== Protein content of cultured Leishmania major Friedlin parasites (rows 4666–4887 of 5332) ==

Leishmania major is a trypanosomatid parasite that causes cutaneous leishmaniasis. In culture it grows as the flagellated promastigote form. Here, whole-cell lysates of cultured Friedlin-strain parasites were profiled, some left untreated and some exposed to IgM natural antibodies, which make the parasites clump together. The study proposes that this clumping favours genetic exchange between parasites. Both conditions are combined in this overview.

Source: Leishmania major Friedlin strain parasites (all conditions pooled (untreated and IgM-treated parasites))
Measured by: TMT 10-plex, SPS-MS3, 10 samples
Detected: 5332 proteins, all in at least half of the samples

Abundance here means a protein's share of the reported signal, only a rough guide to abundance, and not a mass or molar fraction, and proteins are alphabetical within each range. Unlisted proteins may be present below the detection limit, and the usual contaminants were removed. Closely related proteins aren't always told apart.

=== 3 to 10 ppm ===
UMP-CMP kinase, mitochondrial, putative (LmjF.01.0090) [LmjF.01.0090:mRNA-p1]
hypothetical protein, conserved (LmjF.01.0230) [LmjF.01.0230:mRNA-p1]
DNA excision/repair protein SNF2, putative (LmjF.01.0240) [LmjF.01.0240:mRNA-p1]
Rab-GTPase-TBC domain containing protein, putative (LmjF.01.0600) [LmjF.01.0600:mRNA-p1]
hypothetical protein, conserved (LmjF.01.0720) [LmjF.01.0720:mRNA-p1]
hypothetical protein, conserved (LmjF.02.0060) [LmjF.02.0060:mRNA-p1]
phosphoglycan beta 1,3 galactosyltransferase (LmjF.02.0200) [LmjF.02.0200:mRNA-p1]
hypothetical protein, conserved (LmjF.02.0280) [LmjF.02.0280:mRNA-p1]
protein kinase, putative (LmjF.02.0570) [LmjF.02.0570:mRNA-p1]
hypothetical protein, conserved (LmjF.02.0620) [LmjF.02.0620:mRNA-p1]
hypothetical protein (LmjF.03.0010) [LmjF.03.0010:mRNA-p1]
hypothetical protein, conserved (LmjF.03.0330) [LmjF.03.0330:mRNA-p1]
protein kinase, putative (LmjF.03.0350) [LmjF.03.0350:mRNA-p1]
TLD domain protein, conserved (LmjF.03.0450) [LmjF.03.0450:mRNA-p1]
hypothetical protein, conserved (LmjF.03.0760) [LmjF.03.0760:mRNA-p1]
hypothetical protein, conserved (LmjF.03.0870) [LmjF.03.0870:mRNA-p1]
Domain of unknown function (DUF947), putative (LmjF.04.1010) [LmjF.04.1010:mRNA-p1]
hypothetical protein, conserved (LmjF.04.1180) [LmjF.04.1180:mRNA-p1]
hypothetical protein, conserved (LmjF.06.0420) [LmjF.06.0420:mRNA-p1]
hypothetical protein, conserved (LmjF.06.0850) [LmjF.06.0850:mRNA-p1]
hypothetical protein, conserved (LmjF.07.0660) [LmjF.07.0660:mRNA-p1]
Qa-SNARE protein, putative (LmjF.07.0670) [LmjF.07.0670:mRNA-p1]
Domain of unknown function DUF59, putative (LmjF.07.1010) [LmjF.07.1010:mRNA-p1]
lipoate-protein ligase-like (LmjF.07.1060) [LmjF.07.1060:mRNA-p1]
hypothetical protein, unknown function (LmjF.08.0050) [LmjF.08.0050:mRNA-p1]
GPI-GlcNAc transferase complex, PIG-H component, putative (LmjF.08.0150) [LmjF.08.0150:mRNA-p1]
kinetoplastid kinetochore protein 10, putative (LmjF.09.0400) [LmjF.09.0400:mRNA-p1]
ATP-dependent helicase, putative (LmjF.09.1240) [LmjF.09.1240:mRNA-p1]
hypothetical protein, conserved (LmjF.09.1280) [LmjF.09.1280:mRNA-p1]
hypothetical protein, conserved (LmjF.09.1380) [LmjF.09.1380:mRNA-p1]
J-binding protein (LmjF.09.1480) [LmjF.09.1480:mRNA-p1]
PSP1 C-terminal conserved region, putative (LmjF.10.0120) [LmjF.10.0120:mRNA-p1]
hypothetical protein, unknown function (LmjF.10.0980) [LmjF.10.0980:mRNA-p1]
hypothetical protein, conserved (LmjF.11.0120) [LmjF.11.0120:mRNA-p1]
nucleobase transporter (LmjF.11.0550) [LmjF.11.0550:mRNA-p1]
hypothetical protein, conserved (LmjF.12.0430) [LmjF.12.0430:mRNA-p1]
puromycin-sensitive aminopeptidase-like protein (LmjF.12.1250) [LmjF.12.1250:mRNA-p1]
Alpha/beta hydrolase domain-containing protein (LmjF.12.1330) [LmjF.12.1330:mRNA-p1]
TATA element modulatory factor 1 TATA binding, putative (LmjF.13.0480) [LmjF.13.0480:mRNA-p1]
hypothetical protein, conserved (LmjF.14.0360) [LmjF.14.0360:mRNA-p1]
fatty acid elongase, putative (LmjF.14.0720) [LmjF.14.0720:mRNA-p1]
hypothetical protein, conserved (LmjF.14.0790) [LmjF.14.0790:mRNA-p1]
hypothetical protein, conserved (LmjF.14.1030) [LmjF.14.1030:mRNA-p1]
hypothetical protein, conserved (LmjF.15.0290) [LmjF.15.0290:mRNA-p1]
cytoplasmic l-asparaginase i-like protein (LmjF.15.0390) [LmjF.15.0390:mRNA-p1]
hypothetical protein, conserved (LmjF.15.0600) [LmjF.15.0600:mRNA-p1]
Galactose oxidase, central domain/Kelch motif containing protein, putative (LmjF.15.0640) [LmjF.15.0640:mRNA-p1]
Las1-like, putative (LmjF.16.0190) [LmjF.16.0190:mRNA-p1]
FHA domain containing protein, putative (LmjF.16.0320) [LmjF.16.0320:mRNA-p1]
hypothetical protein, conserved (LmjF.16.1270) [LmjF.16.1270:mRNA-p1]
Clustered mitochondria, putative (LmjF.16.1650) [LmjF.16.1650:mRNA-p1]
elongation factor 1-alpha (LmjF.17.0082) [LmjF.17.0082:mRNA-p1]
hypothetical protein, conserved (LmjF.17.0570) [LmjF.17.0570:mRNA-p1]
Acyl CoA binding protein, putative (LmjF.17.0610) [LmjF.17.0610:mRNA-p1]
GRAM domain containing protein, putative (LmjF.17.0730) [LmjF.17.0730:mRNA-p1]
hypothetical protein, conserved (LmjF.17.0830) [LmjF.17.0830:mRNA-p1]
35-cyclic nucleotide phosphodiesterase, putative (LmjF.17.0950) [LmjF.17.0950:mRNA-p1]
hypothetical protein, conserved (LmjF.17.1030) [LmjF.17.1030:mRNA-p1]
hypothetical protein, conserved (LmjF.18.0060) [LmjF.18.0060:mRNA-p1]
Domain of unknown function DUF21, putative (LmjF.18.0130) [LmjF.18.0130:mRNA-p1]
hypothetical protein, conserved (LmjF.18.0840) [LmjF.18.0840:mRNA-p1]
hypothetical protein, conserved (LmjF.18.1050) [LmjF.18.1050:mRNA-p1]
hypothetical protein, conserved (LmjF.18.1340) [LmjF.18.1340:mRNA-p1]
hypothetical protein, conserved (LmjF.18.1350) [LmjF.18.1350:mRNA-p1]
hypothetical protein, conserved (LmjF.18.1410) [LmjF.18.1410:mRNA-p1]
Qb-SNARE protein, putative (LmjF.19.0010) [LmjF.19.0010:mRNA-p1]
DNA-directed RNA polymerase III subunit C11, putative (LmjF.19.0420) [LmjF.19.0420:mRNA-p1]
CAP-Gly domain containing protein, putative (LmjF.19.0940) [LmjF.19.0940:mRNA-p1]
ELMO/CED-12 family, putative (LmjF.19.1570) [LmjF.19.1570:mRNA-p1]
Ion channel/Calcium-activated BK potassium channel alpha subunit, putative (LmjF.20.0090) [LmjF.20.0090:mRNA-p1]
Metallo-dependent phosphatase-like domain-containing protein (LmjF.20.0375) [LmjF.20.0375:mRNA-p1]
hypothetical protein, unknown function (LmjF.20.0380) [LmjF.20.0380:mRNA-p1]
AIG2-like family, putative (LmjF.20.0440) [LmjF.20.0440:mRNA-p1]
Transmembrane protein 231, putative (LmjF.20.0460) [LmjF.20.0460:mRNA-p1]
hypothetical protein, conserved (LmjF.21.0210) [LmjF.21.0210:mRNA-p1]
aspartyl-tRNA synthetase, putative (LmjF.21.0895) [LmjF.21.0895:mRNA-p1]
hypothetical protein, conserved (LmjF.21.1130) [LmjF.21.1130:mRNA-p1]
hypothetical protein, conserved (LmjF.21.1140) [LmjF.21.1140:mRNA-p1]
hypothetical protein, conserved (LmjF.21.1160) [LmjF.21.1160:mRNA-p1]
hypothetical protein, conserved (LmjF.21.1380) [LmjF.21.1380:mRNA-p1]
Sec8 exocyst complex component specific domain containing protein, putative (LmjF.21.1540) [LmjF.21.1540:mRNA-p1]
hypothetical protein, unknown function (LmjF.21.1570) [LmjF.21.1570:mRNA-p1]
hypothetical protein, conserved (LmjF.21.1640) [LmjF.21.1640:mRNA-p1]
pumillio protein 3, putative (LmjF.21.1680) [LmjF.21.1680:mRNA-p1]
BolA-like protein, putative (LmjF.21.1855) [LmjF.21.1855:mRNA-p1]
mitochondrial carrier protein, putative (LmjF.22.0290) [LmjF.22.0290:mRNA-p1]
hypothetical protein, conserved (LmjF.22.0640) [LmjF.22.0640:mRNA-p1]
Putative S-adenosyl-L-methionine-dependent methyltransferase, putative (LmjF.22.1340) [LmjF.22.1340:mRNA-p1]
hypothetical protein, conserved (LmjF.22.1590) [LmjF.22.1590:mRNA-p1]
tryptophanyl-tRNA synthetase, putative (LmjF.23.0300) [LmjF.23.0300:mRNA-p1]
hypothetical protein, conserved (LmjF.23.0310) [LmjF.23.0310:mRNA-p1]
hypothetical protein (LmjF.23.0355) [LmjF.23.0355:mRNA-p1]
Probable methyltransferase BTM2 homolog (LmjF.23.1090) [LmjF.23.1090:mRNA-p1]
hypothetical protein, conserved (LmjF.23.1390) [LmjF.23.1390:mRNA-p1]
hypothetical predicted multi-pass transmembrane protein (LmjF.24.0700) [LmjF.24.0700:mRNA-p1]
cyclophilin 8, putative (LmjF.24.1315) [LmjF.24.1315:mRNA-p1]
translation initiation factor IF-2, putative (LmjF.24.1340) [LmjF.24.1340:mRNA-p1]
kinesin, putative (LmjF.24.1430) [LmjF.24.1430:mRNA-p1]
cyclin 11, putative (LmjF.24.1880) [LmjF.24.1880:mRNA-p1]
hypothetical protein, conserved (LmjF.25.0110) [LmjF.25.0110:mRNA-p1]
hypothetical protein, conserved (LmjF.25.0305) [LmjF.25.0305:mRNA-p1]
hypothetical protein, conserved (LmjF.25.0310) [LmjF.25.0310:mRNA-p1]
50S ribosome-binding GTPase, putative (LmjF.25.0450) [LmjF.25.0450:mRNA-p1]
hypothetical protein, conserved (LmjF.25.0860) [LmjF.25.0860:mRNA-p1]
hypothetical protein, conserved (LmjF.25.1890) [LmjF.25.1890:mRNA-p1]
kinesin, putative (LmjF.25.1950) [LmjF.25.1950:mRNA-p1]
mitochondrial import inner membrane translocase subunit TIM50, putative (LmjF.25.2030) [LmjF.25.2030:mRNA-p1]
hypothetical protein, conserved (LmjF.25.2220) [LmjF.25.2220:mRNA-p1]
hypothetical protein, conserved (LmjF.26.0110) [LmjF.26.0110:mRNA-p1]
6-phosphofructo-2-kinase/fructose-2,6-biphosphatase-1-like protein (LmjF.26.0310) [LmjF.26.0310:mRNA-p1]
hypothetical protein, conserved (LmjF.26.0930) [LmjF.26.0930:mRNA-p1]
hypothetical protein, conserved (LmjF.26.1870) [LmjF.26.1870:mRNA-p1]
hypothetical protein, conserved (LmjF.26.2290) [LmjF.26.2290:mRNA-p1]
hypothetical protein, conserved (LmjF.26.2410) [LmjF.26.2410:mRNA-p1]
CAAX prenyl protease 2, putative (LmjF.26.2690) [LmjF.26.2690:mRNA-p1]
hypothetical protein, conserved (LmjF.27.0200) [LmjF.27.0200:mRNA-p1]
autophagy protein APG9, putative (LmjF.27.0390) [LmjF.27.0390:mRNA-p1]
Nucleolar protein 60, putative (LmjF.27.0480) [LmjF.27.0480:mRNA-p1]
MatE, putative (LmjF.27.0790) [LmjF.27.0790:mRNA-p1]
TatD related DNase, putative (LmjF.27.1000) [LmjF.27.1000:mRNA-p1]
hypothetical protein, conserved (LmjF.27.1330) [LmjF.27.1330:mRNA-p1]
hypothetical protein, conserved (LmjF.27.1410) [LmjF.27.1410:mRNA-p1]
kinetoplastid-specific dual specificity phosphatase, putative (LmjF.28.0790) [LmjF.28.0790:mRNA-p1]
Cell division control protein 48, putative (LmjF.28.1460) [LmjF.28.1460:mRNA-p1]
Protein of unknown function (DUF423), putative (LmjF.28.1500) [LmjF.28.1500:mRNA-p1]
Galactose oxidase, central domain containing protein, putative (LmjF.28.1590) [LmjF.28.1590:mRNA-p1]
Flagellum attachment zone protein 20 (LmjF.28.1650) [LmjF.28.1650:mRNA-p1]
differentiation inhibitory kinase, putative (LmjF.28.1670) [LmjF.28.1670:mRNA-p1]
hypothetical protein, conserved (LmjF.28.1800) [LmjF.28.1800:mRNA-p1]
hypothetical protein, conserved (LmjF.29.0470) [LmjF.29.0470:mRNA-p1]
Scavenger mRNA decapping enzyme C-term binding, putative (LmjF.29.0640) [LmjF.29.0640:mRNA-p1]
RNA polymerase Rpc34 subunit, putative (LmjF.29.1320) [LmjF.29.1320:mRNA-p1]
hypothetical protein, conserved (LmjF.29.1550) [LmjF.29.1550:mRNA-p1]
hypothetical protein, conserved (LmjF.29.1620) [LmjF.29.1620:mRNA-p1]
MORN repeat, putative (LmjF.29.1700) [LmjF.29.1700:mRNA-p1]
hypothetical protein, conserved (LmjF.29.2040) [LmjF.29.2040:mRNA-p1]
cdc2-related kinase 10, putative (LmjF.29.2150) [LmjF.29.2150:mRNA-p1]
acyltransferase, putative (LmjF.29.2410) [LmjF.29.2410:mRNA-p1]
hypothetical protein, conserved (LmjF.30.0920) [LmjF.30.0920:mRNA-p1]
pseudouridine synthase A-like protein, putative (LmjF.30.1550) [LmjF.30.1550:mRNA-p1]
Uncharacterised ACR, YagE family COG1723, putative (LmjF.30.2220) [LmjF.30.2220:mRNA-p1]
hypothetical protein, conserved (LmjF.30.2430) [LmjF.30.2430:mRNA-p1]
hypothetical protein, conserved (LmjF.30.3210) [LmjF.30.3210:mRNA-p1]
chromosomal passenger complex protein 1 (LmjF.30.3480) [LmjF.30.3480:mRNA-p1]
lorien protein (LmjF.30.3510) [LmjF.30.3510:mRNA-p1]
CCCH zinc finger in TRM13 protein/U11-48K-like CHHC zinc finger/Methyltransferase TRM13, putative (LmjF.31.0520) [LmjF.31.0520:mRNA-p1]
hypothetical protein, conserved (LmjF.31.1080) [LmjF.31.1080:mRNA-p1]
ATP-binding cassette protein subfamily C, member 5, putative (LmjF.31.1280) [LmjF.31.1280:mRNA-p1]
hypothetical protein, conserved (LmjF.31.1590) [LmjF.31.1590:mRNA-p1]
RING-variant domain containing protein, putative (LmjF.31.1920) [LmjF.31.1920:mRNA-p1]
ferredoxin, 2fe-2s-like protein (LmjF.31.2510) [LmjF.31.2510:mRNA-p1]
phosphatidylinositol-4-phosphate 5-kinase-like protein (LmjF.31.2710) [LmjF.31.2710:mRNA-p1]
hypothetical protein, conserved (LmjF.31.2990) [LmjF.31.2990:mRNA-p1]
hypothetical protein, conserved (LmjF.32.0340) [LmjF.32.0340:mRNA-p1]
Outer row dynein-assembly protein 7 (LmjF.32.0730) [LmjF.32.0730:mRNA-p1]
hypothetical protein, conserved (LmjF.32.0790) [LmjF.32.0790:mRNA-p1]
hypothetical protein, conserved (LmjF.32.1220) [LmjF.32.1220:mRNA-p1]
polypeptide deformylase-like protein, putative (LmjF.32.1300) [LmjF.32.1300:mRNA-p1]
hypothetical protein, conserved (LmjF.32.1440) [LmjF.32.1440:mRNA-p1]
phosphatidylinositol 3-related kinase, putative (LmjF.32.1460) [LmjF.32.1460:mRNA-p1]
hypothetical protein, conserved (LmjF.32.1802) [LmjF.32.1802:mRNA-p1]
hypothetical protein, conserved (LmjF.32.2040) [LmjF.32.2040:mRNA-p1]
eRF1 methyltransferase catalytic subunit, putative (LmjF.32.2090) [LmjF.32.2090:mRNA-p1]
hypothetical protein, conserved (LmjF.32.2410) [LmjF.32.2410:mRNA-p1]
hypothetical protein, conserved (LmjF.32.2885) [LmjF.32.2885:mRNA-p1]
B-box zinc finger, putative (LmjF.32.3350) [LmjF.32.3350:mRNA-p1]
hypothetical protein, conserved (LmjF.32.3620) [LmjF.32.3620:mRNA-p1]
hypothetical protein, conserved (LmjF.32.3640) [LmjF.32.3640:mRNA-p1]
cAMP response protein 1, putative (LmjF.32.3970) [LmjF.32.3970:mRNA-p1]
Gar1/Naf1 RNA binding region, putative (LmjF.32.3980) [LmjF.32.3980:mRNA-p1]
hypothetical protein, conserved (LmjF.33.0220) [LmjF.33.0220:mRNA-p1]
d-xylulose reductase, putative (LmjF.33.0520) [LmjF.33.0520:mRNA-p1]
hypothetical protein, conserved (LmjF.33.0535) [LmjF.33.0535:mRNA-p1]
protein phosphatase 2A regulatory subunit, putative (LmjF.33.0670) [LmjF.33.0670:mRNA-p1]
hypothetical protein, conserved (LmjF.33.0760) [LmjF.33.0760:mRNA-p1]
hypothetical protein, conserved (LmjF.33.1240) [LmjF.33.1240:mRNA-p1]
UDP-GlcNAc:PI a1-6 GlcNAc-transferase (LmjF.33.1670) [LmjF.33.1670:mRNA-p1]
hypothetical protein, conserved (LmjF.33.1940) [LmjF.33.1940:mRNA-p1]
kinesin, putative (LmjF.33.2140) [LmjF.33.2140:mRNA-p1]
ATP synthase regulation protein NCA2, putative (LmjF.33.2360) [LmjF.33.2360:mRNA-p1]
hypothetical protein, conserved (LmjF.33.2580) [LmjF.33.2580:mRNA-p1]
hypothetical protein, unknown function (LmjF.34.0640) [LmjF.34.0640:mRNA-p1]
Uncharacterized conserved protein (DUF2039), putative (LmjF.34.0700) [LmjF.34.0700:mRNA-p1]
hypothetical protein, conserved (LmjF.34.1150) [LmjF.34.1150:mRNA-p1]
hypothetical protein, conserved (LmjF.34.1180) [LmjF.34.1180:mRNA-p1]
hypothetical protein, conserved (LmjF.34.1460) [LmjF.34.1460:mRNA-p1]
Present in the outer mitochondrial membrane proteome 28 (LmjF.34.3130) [LmjF.34.3130:mRNA-p1]
hypothetical protein, conserved (LmjF.34.3570) [LmjF.34.3570:mRNA-p1]
hypothetical protein, conserved (LmjF.34.3840) [LmjF.34.3840:mRNA-p1]
Histidine kinase-, DNA gyrase B-, and HSP90-like ATPase, putative (LmjF.34.3900) [LmjF.34.3900:mRNA-p1]
hypothetical protein, conserved (LmjF.35.0230) [LmjF.35.0230:mRNA-p1]
hypothetical protein, unknown function (LmjF.35.0800) [LmjF.35.0800:mRNA-p1]
hypothetical protein, conserved (LmjF.35.2100) [LmjF.35.2100:mRNA-p1]
hypothetical protein, conserved (LmjF.35.2700) [LmjF.35.2700:mRNA-p1]
inositol polyphosphate kinase, putative (LmjF.35.3140) [LmjF.35.3140:mRNA-p1]
hypothetical protein, conserved (LmjF.35.3430) [LmjF.35.3430:mRNA-p1]
RNA polymerase III RPC4, putative (LmjF.35.4170) [LmjF.35.4170:mRNA-p1]
hypothetical protein, conserved (LmjF.35.5030) [LmjF.35.5030:mRNA-p1]
hypothetical protein, conserved (LmjF.35.5050) [LmjF.35.5050:mRNA-p1]
hypothetical protein, conserved (LmjF.35.5080) [LmjF.35.5080:mRNA-p1]
cap guanine-N7 methyltransferase (LmjF.36.0120) [LmjF.36.0120:mRNA-p1]
hypothetical protein, conserved (LmjF.36.0290) [LmjF.36.0290.2:mRNA-p1]
hypothetical protein, conserved (LmjF.36.0450) [LmjF.36.0450:mRNA-p1]
hypothetical protein, unknown function (LmjF.36.1090) [LmjF.36.1090:mRNA-p1]
endonuclease/exonuclease/phosphatase, putative (LmjF.36.1150) [LmjF.36.1150:mRNA-p1]
kinetoplastid kinetochore protein 1 (LmjF.36.1900) [LmjF.36.1900:mRNA-p1]
hypothetical protein, conserved (LmjF.36.2810) [LmjF.36.2810:mRNA-p1]
NADH-ubiquinone oxidoreductase complex I subunit, putative (LmjF.36.3520) [LmjF.36.3520:mRNA-p1]
hypothetical protein, conserved (LmjF.36.3790) [LmjF.36.3790:mRNA-p1]
hypothetical protein, conserved (LmjF.36.3970) [LmjF.36.3970:mRNA-p1]
hypothetical protein, conserved (LmjF.36.4110) [LmjF.36.4110:mRNA-p1]
alternative oxidase, putative (LmjF.36.4380) [LmjF.36.4380:mRNA-p1]
Alpha/beta hydrolase family, putative (LmjF.36.4690) [LmjF.36.4690:mRNA-p1]
hypothetical protein, conserved (LmjF.36.5070) [LmjF.36.5070:mRNA-p1]
kinetoplastid kinetochore protein 2, putative (LmjF.36.5350) [LmjF.36.5350:mRNA-p1]
Phosphorylated CTD interacting factor 1 WW domain containing protein, putative (LmjF.36.5530) [LmjF.36.5530:mRNA-p1]
hypothetical protein, conserved (LmjF.36.5680) [LmjF.36.5680:mRNA-p1]
Mechanosensitive ion channel MscS, putative (LmjF.36.5770) [LmjF.36.5770:mRNA-p1]
TIGR00269 family protein, putative (LmjF.36.6120) [LmjF.36.6120:mRNA-p1]
hypothetical protein, conserved (LmjF.36.6130) [LmjF.36.6130:mRNA-p1]
hypothetical protein, conserved (LmjF.36.6680) [LmjF.36.6680:mRNA-p1]
Protein of unknown function (DUF2453), putative (LmjF.36.6840) [LmjF.36.6840:mRNA-p1]